Title: SPBC17G9.06c (Putative lysine N-acyltransferase C17G9.06c), Schizosaccharomyces pombe

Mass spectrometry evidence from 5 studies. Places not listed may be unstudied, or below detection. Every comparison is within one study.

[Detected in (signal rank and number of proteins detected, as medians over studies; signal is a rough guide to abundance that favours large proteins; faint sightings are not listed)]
- cultured cells  no. 600 of 2400 (3 studies, 470 to 800)

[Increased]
- thiamine (3 h, slp1 repression) vs no thiamine (3 h), in fission yeast p41-nmt1:slp1 cells grown in EMM: 1.8× (n=4)
- thiamine (4 h, slp1 repression) vs 0 h, in fission yeast p41-nmt1:slp1 cells grown in EMM: 1.9× (n=4)
- thiamine (5 h, slp1 repression) vs 0 h, in fission yeast p41-nmt1:slp1 cells grown in EMM: 2.2× (n=4)
- thiamine (6 h, slp1 repression) vs 0 h, in fission yeast p41-nmt1:slp1 cells grown in EMM: 2.4× (n=4)
- phosphate-free medium for 4 h vs before starvation, in Schizosaccharomyces pombe whole-cell lysates: 1.3×
- phosphate-free medium for 8 h vs before starvation, in Schizosaccharomyces pombe whole-cell lysates: 1.6×
- phosphate-free medium for 12 h vs before starvation, in Schizosaccharomyces pombe whole-cell lysates: 1.6×
- phosphate-free medium for 24 h vs before starvation, in Schizosaccharomyces pombe whole-cell lysates: 1.7×
- phosphate starvation for 12 h vs phosphate-replete medium, in culture medium of Schizosaccharomyces pombe cells grown in defined synthetic medium for 12 h: 1.6× (n=3)